Sesn3 (Sestrin 3) in Rattus norvegicus

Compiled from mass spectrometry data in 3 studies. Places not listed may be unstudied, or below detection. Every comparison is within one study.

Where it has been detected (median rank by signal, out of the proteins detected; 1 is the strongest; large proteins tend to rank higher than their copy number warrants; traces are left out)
* neurointermediate lobe of pituitary — #4300 of 7800 (1 study)
* heart primordium — #4700 of 7200 (1 study)

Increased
* NHE6 knockout vs wild type [hippocampus of 8.5-month-old male rats]: 1.3-fold (n=7)